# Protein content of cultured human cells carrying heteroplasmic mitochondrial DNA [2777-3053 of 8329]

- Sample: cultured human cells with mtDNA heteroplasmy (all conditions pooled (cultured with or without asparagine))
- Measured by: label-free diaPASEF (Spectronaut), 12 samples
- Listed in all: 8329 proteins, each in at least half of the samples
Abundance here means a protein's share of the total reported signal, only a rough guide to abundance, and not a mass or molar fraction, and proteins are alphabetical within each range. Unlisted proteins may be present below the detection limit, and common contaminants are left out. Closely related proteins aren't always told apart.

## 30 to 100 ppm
A8K900 (Mitochondrial GTPase 1); AAK1 (AP2 associated kinase 1) [A0A096LP25]; ABCB6 (ATP-binding cassette sub-family B member 6) [Q9NP58]; ABR (Active breakpoint cluster region-related protein) [Q12979]; ACACA (Acetyl-CoA carboxylase 1) [Q13085]; ADAM15 (Disintegrin and metalloproteinase domain-containing protein 15) [Q13444]; ADGRG6 (Adhesion G-protein coupled receptor G6) [Q86SQ4]; AHDC1 (Transcription factor Gibbin) [Q5TGY3].
AKR1A1 (Aldo-keto reductase family 1 member A1) [P14550]; ANK2 (Ankyrin 2) [A0A5F9ZGS5]; ANKHD1 (Ankyrin repeat and KH domain-containing protein 1) [Q8IWZ3]; ANTXR1 (Anthrax toxin receptor 1) [Q9H6X2]; ARL15 (ADP-ribosylation factor-like protein 15) [Q9NXU5]; ARL8A (ADP-ribosylation factor-like protein 8A) [Q96BM9]; ARPC5L (Actin-related protein 2/3 complex subunit 5-like protein) [Q9BPX5]; ATPAF2 (ATP synthase mitochondrial F1 complex assembly factor 2) [Q8N5M1].
B4DS79 (cDNA FLJ56828, highly similar to Adapter-relatedprotein complex 1 beta-1 subunit); BABAM1 (BRISC and BRCA1-A complex member 1) [Q9NWV8]; BAG5 (BAG family molecular chaperone regulator 5) [Q9UL15]; BCKDHA (2-oxoisovalerate dehydrogenase subunit alpha, mitochondrial) [P12694]; BORCS5 (BLOC-1-related complex subunit 5) [Q969J3]; BRD8 (Bromodomain-containing protein 8) [Q9H0E9]; BTAF1 (TATA-binding protein-associated factor 172) [O14981]; C6orf120 (UPF0669 protein C6orf120) [Q7Z4R8].
CAAP1 (Caspase activity and apoptosis inhibitor 1) [Q9H8G2]; CAMLG (Guided entry of tail-anchored proteins factor CAMLG) [P49069]; CCDC134 (Coiled-coil domain-containing protein 134) [Q9H6E4]; CCDC22 (Coiled-coil domain-containing protein 22) [O60826]; CD2BP2 (CD2 antigen cytoplasmic tail-binding protein 2) [O95400]; CDC16 (Cell division cycle protein 16 homolog) [Q13042]; CDC40 (Pre-mRNA-processing factor 17) [O60508]; CDC42BPA (Serine/threonine-protein kinase MRCK alpha) [Q5VT25].
CDK6 (Cyclin-dependent kinase 6) [Q00534]; CEP170 (Centrosomal protein of 170 kDa) [Q5SW79]; CERCAM (Inactive glycosyltransferase 25 family member 3) [Q5T4B2]; CHD2 (Chromodomain-helicase-DNA-binding protein 2) [O14647]; CHORDC1 (Cysteine and histidine-rich domain-containing protein 1) [Q9UHD1]; CHST14 (Carbohydrate sulfotransferase 14) [Q8NCH0]; CLK4 (Dual specificity protein kinase CLK4) [Q9HAZ1]; CLPTM1L (Lipid scramblase CLPTM1L) [Q96KA5].
CNBP (CCHC-type zinc finger nucleic acid binding protein) [P62633]; CNOT7 (CCR4-NOT transcription complex subunit 7) [Q9UIV1]; COA6 (Cytochrome c oxidase assembly factor 6 homolog) [Q5JTJ3]; COL5A2 (Collagen alpha-2(V) chain) [P05997]; COL7A1 (Collagen alpha-1(VII) chain) [Q02388]; COL8A1 (Collagen alpha-1(VIII) chain) [P27658]; COMMD6 (COMM domain-containing protein 6) [Q7Z4G1]; COPS8 (COP9 signalosome complex subunit 8) [Q99627].
CSNK2B (Casein kinase II subunit beta) [P67870]; CSTF1 (Cleavage stimulation factor subunit 1) [Q05048]; CTBP1 (C-terminal-binding protein 1) [Q13363]; CTNNBL1 (Beta-catenin-like protein 1) [Q8WYA6]; CTSC (Dipeptidyl peptidase 1) [P53634]; CTTNBP2NL (CTTNBP2 N-terminal-like protein) [Q9P2B4]; CWC22 (Pre-mRNA-splicing factor CWC22 homolog) [Q9HCG8]; DCTPP1 (dCTP pyrophosphatase 1) [Q9H773].
DCXR (L-xylulose reductase) [Q7Z4W1]; DDX41 (Probable ATP-dependent RNA helicase DDX41) [Q9UJV9]; DDX49 (Probable ATP-dependent RNA helicase DDX49) [Q9Y6V7]; DDX56 (Probable ATP-dependent RNA helicase DDX56) [Q9NY93]; DHRS1 (Dehydrogenase/reductase SDR family member 1) [Q96LJ7]; DNAJB4 (DnaJ homolog subfamily B member 4) [Q9UDY4]; DNAJC16 (DnaJ homolog subfamily C member 16) [Q9Y2G8]; DNAJC7 (DnaJ homolog subfamily C member 7) [Q99615].
DNM1 (Dynamin 1) [A0A994J7J4]; DNPEP (Aspartyl aminopeptidase) [Q9ULA0]; DTD1 (D-aminoacyl-tRNA deacylase 1) [Q8TEA8]; EIF2B5 (Translation initiation factor eIF2B subunit epsilon) [Q13144]; ELOC (Elongin-C) [Q15369]; ELP1 (Elongator complex protein 1) [O95163]; EMC9 (ER membrane protein complex subunit 9) [Q9Y3B6]; ENOPH1 (Enolase-phosphatase E1) [Q9UHY7].
ERCC3 (General transcription and DNA repair factor IIH helicase/translocase subunit XPB) [P19447]; ESF1 (ESF1 homolog) [Q9H501]; EXD2 (Exonuclease 3'-5' domain-containing protein 2) [Q9NVH0]; EXOC2 (Exocyst complex component 2) [Q96KP1]; EXOC6B (Exocyst complex component 6B) [Q9Y2D4]; FAM241B (Protein FAM241B) [Q96D05]; FAP (Prolyl endopeptidase FAP) [Q12884]; FASTKD2 (FAST kinase domain-containing protein 2, mitochondrial) [Q9NYY8].
FASTKD5 (FAST kinase domain-containing protein 5, mitochondrial) [Q7L8L6]; FNDC3A (Fibronectin type-III domain-containing protein 3A) [Q9Y2H6]; FYCO1 (FYVE and coiled-coil domain-containing protein 1) [Q9BQS8]; FZD6 (Frizzled-6) [O60353]; GALNT1 (Polypeptide N-acetylgalactosaminyltransferase 1) [Q10472]; GCDH (Glutaryl-CoA dehydrogenase, mitochondrial) [Q92947]; GID8 (Glucose-induced degradation protein 8 homolog) [Q9NWU2]; GNPNAT1 (Glucosamine 6-phosphate N-acetyltransferase) [Q96EK6].
GON7 (EKC/KEOPS complex subunit GON7) [Q9BXV9]; GPC6 (Glypican-6) [Q9Y625]; GPR108 (Protein GPR108) [Q9NPR9]; GTF3C2 (General transcription factor 3C polypeptide 2) [Q8WUA4]; GTF3C3 (General transcription factor 3C polypeptide 3) [Q9Y5Q9]; GTPBP8 (GTP-binding protein 8) [Q8N3Z3]; GYG1 (Glycogenin-1) [P46976]; H1-2 (Histone H1.2) [P16403].
HACL1 (2-hydroxyacyl-CoA lyase 1) [Q9UJ83]; HAGH (Hydroxyacylglutathione hydrolase, mitochondrial) [Q16775]; HEBP1 (Heme-binding protein 1) [Q9NRV9]; HERC4 (Probable E3 ubiquitin-protein ligase HERC4) [Q5GLZ8]; HSBP1 (Heat shock factor-binding protein 1) [O75506]; HSD17B11 (Estradiol 17-beta-dehydrogenase 11) [Q8NBQ5]; HSDL1 (Inactive hydroxysteroid dehydrogenase-like protein 1) [Q3SXM5]; HSPA14 (Heat shock 70 kDa protein 14) [Q0VDF9].
IBA57 (Iron-sulfur cluster assembly factor IBA57, mitochondrial) [Q5T440]; IGFBP5 (Insulin-like growth factor-binding protein 5) [P24593]; IQGAP2 (Ras GTPase-activating-like protein IQGAP2) [Q13576]; ITPA (Inosine triphosphate pyrophosphatase) [Q9BY32]; KCT2 (Keratinocyte-associated transmembrane protein 2) [Q8NC54]; LARP4B (La-related protein 4B) [Q92615]; LARS2 (Leucine--tRNA ligase, mitochondrial) [Q15031]; LBH (Protein LBH) [B5MBX5].
LDLR (Low-density lipoprotein receptor) [P01130]; LGALS8 (Galectin-8) [O00214]; LOXL2 (Lysyl oxidase homolog 2) [Q9Y4K0]; LRBA (LPS responsive beige-like anchor protein) [A0A494C1L5]; LRCH4 (Leucine-rich repeat and calponin homology domain-containing protein 4) [O75427]; LSM7 (U6 snRNA-associated Sm-like protein LSm7) [Q9UK45]; LTN1 (E3 ubiquitin-protein ligase listerin) [O94822]; LYPLA1 (Acyl-protein thioesterase 1) [O75608].
MAP1S (Microtubule-associated protein 1S) [Q66K74]; MAP3K20 (Mitogen-activated protein kinase kinase kinase 20) [Q9NYL2]; MBD3 (Methyl-CpG-binding domain protein 3) [O95983]; MCAT (Malonyl-CoA-acyl carrier protein transacylase, mitochondrial) [Q8IVS2]; ME3 (NADP-dependent malic enzyme, mitochondrial) [Q16798]; MECP2 (Methyl-CpG-binding protein 2) [P51608]; MGME1 (Mitochondrial genome maintenance exonuclease 1) [Q9BQP7]; MICAL3 ([F-actin]-monooxygenase MICAL3) [Q7RTP6].
MIDEAS (Mitotic deacetylase-associated SANT domain protein) [Q6PJG2]; MMTAG2 (Multiple myeloma tumor-associated protein 2) [Q9BU76]; MORC2 (ATPase MORC2) [Q9Y6X9]; MRGBP (MRG/MORF4L-binding protein) [Q9NV56]; MRPL17 (Large ribosomal subunit protein bL17m) [Q9NRX2]; MRPL2 (Large ribosomal subunit protein uL2m) [Q5T653]; MRPL45 (Mitochondrial ribosomal protein L45) [A0A087X2D5]; MRPS2 (Mitochondrial ribosomal protein S2, isoform CRA_a) [A0A024R8D4].
MRRF (Ribosome-recycling factor, mitochondrial) [Q96E11]; MTA3 (Metastasis-associated protein MTA3) [Q9BTC8]; MTIF2 (Translation initiation factor IF-2, mitochondrial) [P46199]; MTX2 (Metaxin-2) [O75431]; MYO5B (Unconventional myosin-Vb) [Q9ULV0]; NADK2 (NAD kinase 2, mitochondrial) [Q4G0N4]; NBN (Nibrin) [O60934]; NCS1 (Neuronal calcium sensor 1) [P62166].
NDE1 (Nuclear distribution protein nudE homolog 1) [Q9NXR1]; NDUFA4 (Cytochrome c oxidase subunit NDUFA4) [O00483]; NDUFA8 (NADH dehydrogenase [ubiquinone] 1 alpha subcomplex subunit 8) [P51970]; NDUFS1 (NADH-ubiquinone oxidoreductase 75 kDa subunit, mitochondrial) [P28331]; NDUFV3 (NADH dehydrogenase [ubiquinone] flavoprotein 3, mitochondrial) [P56181]; NELFE (Negative elongation factor E) [P18615]; NEU1 (Sialidase-1) [Q99519]; NFIB (Nuclear factor 1) [A0A2R8Y7V8].
NHERF2 (Na(+)/H(+) exchange regulatory cofactor NHE-RF2) [Q15599]; NMNAT1 (Nicotinamide/nicotinic acid mononucleotide adenylyltransferase 1) [Q9HAN9]; NTPCR (Cancer-related nucleoside-triphosphatase) [Q9BSD7]; NUBP2 (Cytosolic Fe-S cluster assembly factor NUBP2) [Q9Y5Y2]; NUCKS1 (Nuclear ubiquitous casein and cyclin-dependent kinase substrate 1) [Q9H1E3]; NUDCD1 (NudC domain-containing protein 1) [Q96RS6]; NUP43 (Nucleoporin Nup43) [Q8NFH3]; OBSL1 (Obscurin-like protein 1) [O75147].
OCLN (Occludin) [Q16625]; ORC5 (Origin recognition complex subunit 5) [O43913]; OSBPL11 (Oxysterol-binding protein-related protein 11) [Q9BXB4]; OSTC (Oligosaccharyltransferase complex subunit OSTC) [Q9NRP0]; OXA1L (Mitochondrial inner membrane protein OXA1L) [Q15070]; PACS1 (Phosphofurin acidic cluster sorting protein 1) [Q6VY07]; PBDC1 (Protein PBDC1) [Q9BVG4]; PCYOX1L (Prenylcysteine oxidase 1-like) [Q8NBM8].
PDCD10 (Programmed cell death protein 10) [Q9BUL8]; PDHX (Pyruvate dehydrogenase protein X component, mitochondrial) [O00330]; PDK3 ([Pyruvate dehydrogenase (acetyl-transferring)] kinase isozyme 3, mitochondrial) [Q15120]; PDLIM4 (PDZ and LIM domain protein 4) [P50479]; PFAS (Phosphoribosylformylglycinamidine synthase) [O15067]; PHF3 (PHD finger protein 3) [Q92576]; PLEKHA5 (Pleckstrin homology domain-containing family A member 5) [Q9HAU0]; PLXDC2 (Plexin domain-containing protein 2) [Q6UX71].
PNO1 (RNA-binding protein PNO1) [Q9NRX1]; PNPLA8 (Calcium-independent phospholipase A2-gamma) [Q9NP80]; POGLUT1 (Protein O-glucosyltransferase 1) [Q8NBL1]; POLR2D (DNA-directed RNA polymerase II subunit RPB4) [O15514]; POLR2I (DNA-directed RNA polymerase II subunit RPB9) [P36954]; PPIL3 (Peptidyl-prolyl cis-trans isomerase-like 3) [Q9H2H8]; PPME1 (Protein phosphatase methylesterase 1) [Q9Y570]; PPP1R12C (Protein phosphatase 1 regulatory subunit 12C) [Q9BZL4].
PPP4R3A (Serine/threonine-protein phosphatase 4 regulatory subunit 3A) [Q6IN85]; PRKAG1 (5'-AMP-activated protein kinase subunit gamma-1) [P54619]; PRSS23 (Serine protease 23) [O95084]; PTGES2 (Prostaglandin E synthase 2) [Q9H7Z7]; PTK2 (Focal adhesion kinase 1) [Q05397]; PTPRJ (Receptor-type tyrosine-protein phosphatase eta) [Q12913]; PTTG1IP (Pituitary tumor-transforming gene 1 protein-interacting protein) [P53801]; PURA (Transcriptional activator protein Pur-alpha) [Q00577].
RAB12 (Ras-related protein Rab-12) [Q6IQ22]; RAB22A (Ras-related protein Rab-22A) [Q9UL26]; RAB4A (Ras-related protein Rab-4A) [P20338]; RABGAP1 (Rab GTPase-activating protein 1) [Q9Y3P9]; RAPH1 (Ras-associated and pleckstrin homology domains-containing protein 1) [Q70E73]; RBBP6 (E3 ubiquitin-protein ligase RBBP6) [Q7Z6E9]; RBM34 (RNA-binding protein 34) [P42696]; RBPJ (Recombining binding protein suppressor of hairless) [Q06330].
RGPD5 (RANBP2-like and GRIP domain-containing protein 5/6) [Q99666]; RINT1 (RAD50-interacting protein 1) [Q6NUQ1]; RNASET2 (Ribonuclease T2) [O00584]; RPL22L1 (Ribosomal protein eL22-like) [Q6P5R6]; RPL36AL (Ribosomal protein eL42-like) [Q969Q0]; RPRD1A (Regulation of nuclear pre-mRNA domain-containing protein 1A) [Q96P16]; RPRD2 (Regulation of nuclear pre-mRNA domain-containing protein 2) [Q5VT52]; RSF1 (Remodeling and spacing factor 1) [Q96T23].
RUFY2 (RUN and FYVE domain-containing protein 2) [Q8WXA3]; SBDS (Ribosome maturation protein SBDS) [Q9Y3A5]; SCAF11 (Protein SCAF11) [Q99590]; SEC16A (Protein transport protein Sec16A) [O15027]; SELENOS (Selenoprotein S) [Q9BQE4]; SFXN2 (Sideroflexin-2) [Q96NB2]; SH3GLB2 (Endophilin-B2) [Q9NR46]; SHTN1 (Shootin-1) [A0MZ66].
SIRT3 (NAD-dependent protein deacetylase sirtuin-3, mitochondrial) [Q9NTG7]; SLAIN2 (SLAIN motif-containing protein 2) [Q9P270]; SLC12A4 (Solute carrier family 12 member 4) [Q9UP95]; SLC25A40 (Mitochondrial glutathione transporter SLC25A40) [Q8TBP6]; SLC35E1 (Solute carrier family 35 member E1) [Q96K37]; SLC38A10 (Solute carrier family 38 member 10) [Q9HBR0]; SLC4A1AP (Kanadaptin) [Q9BWU0]; SLFN5 (Schlafen family member 5) [Q08AF3].
SMARCD1 (SWI/SNF-related matrix-associated actin-dependent regulator of chromatin subfamily D member 1) [Q96GM5]; SMNDC1 (Survival of motor neuron-related-splicing factor 30) [O75940]; SPRYD4 (SPRY domain-containing protein 4) [Q8WW59]; SPRYD7 (SPRY domain-containing protein 7) [Q5W111]; SRCAP (Helicase SRCAP) [Q6ZRS2]; SRI (Sorcin) [P30626]; STAG1 (Cohesin subunit SA-1) [Q8WVM7]; STX6 (Syntaxin-6) [O43752].
STX8 (Syntaxin-8) [Q9UNK0]; SYPL1 (Synaptophysin-like protein 1) [Q16563]; TCP11L1 (T-complex protein 11-like protein 1) [Q9NUJ3]; TFB1M (Dimethyladenosine transferase 1, mitochondrial) [Q8WVM0]; TIMM10 (Mitochondrial import inner membrane translocase subunit Tim10) [P62072]; TIMM22 (Mitochondrial import inner membrane translocase subunit Tim22) [Q9Y584]; TLCD4 (TLC domain-containing protein 4) [Q96MV1]; TMEM126A (Transmembrane protein 126A) [Q9H061].
TMEM165 (Putative divalent cation/proton antiporter TMEM165) [Q9HC07]; TMEM168 (Transmembrane protein 168) [Q9H0V1]; TMEM205 (Transmembrane protein 205) [Q6UW68]; TMEM259 (Membralin) [Q4ZIN3]; TMF1 (TATA element modulatory factor) [P82094]; TNPO3 (Transportin-3) [Q9Y5L0]; TPT1 (Translationally-controlled tumor protein) [P13693]; TRIAP1 (TP53-regulated inhibitor of apoptosis 1) [O43715].
TRMT6 (tRNA (adenine(58)-N(1))-methyltransferase non-catalytic subunit TRM6) [Q9UJA5]; TRMT61A (tRNA (adenine(58)-N(1))-methyltransferase catalytic subunit TRMT61A) [Q96FX7]; TRNT1 (CCA tRNA nucleotidyltransferase 1, mitochondrial) [Q96Q11]; TSEN34 (tRNA-splicing endonuclease subunit Sen34) [Q9BSV6]; TSSK4 (Testis-specific serine/threonine-protein kinase 4) [Q6SA08]; TTC1 (Tetratricopeptide repeat protein 1) [Q99614]; TUBGCP3 (Gamma-tubulin complex component 3) [Q96CW5]; TUFT1 (Tuftelin) [Q9NNX1].
TWF2 (Twinfilin-2) [Q6IBS0]; UBAC2 (Ubiquitin-associated domain-containing protein 2) [Q8NBM4]; UBAP2 (Ubiquitin-associated protein 2) [Q5T6F2]; UGGT2 (UDP-glucose:glycoprotein glucosyltransferase 2) [Q9NYU1]; UQCC1 (Ubiquinol-cytochrome c reductase complex assembly factor 1) [Q9NVA1]; URB1 (Nucleolar pre-ribosomal-associated protein 1) [O60287]; USP11 (Ubiquitin carboxyl-terminal hydrolase) [G5E9A6]; USP34 (Ubiquitin carboxyl-terminal hydrolase 34) [Q70CQ2].
VPS28 (Vacuolar protein sorting-associated protein 28 homolog) [Q9UK41]; VPS4A (Vacuolar protein sorting-associated protein 4A) [Q9UN37]; VTI1A (Vesicle transport through interaction with t-SNAREs homolog 1A) [Q96AJ9]; WASH3P/WASH2P (Putative WAS protein family homolog 3) [C4AMC7]; XPNPEP3 (Xaa-Pro aminopeptidase 3) [Q9NQH7]; XPO5 (Exportin-5) [Q9HAV4]; YAP1 (Transcriptional coactivator YAP1) [P46937]; YIF1A (Protein YIF1A) [O95070].
YIF1B (Protein YIF1B) [Q5BJH7]; ZC3H13 (Zinc finger CCCH domain-containing protein 13) [Q5T200]; ZFC3H1 (Zinc finger C3H1 domain-containing protein) [O60293]; ZNF106 (Zinc finger protein 106) [Q9H2Y7]; ZNF281 (Zinc finger protein 281) [Q9Y2X9].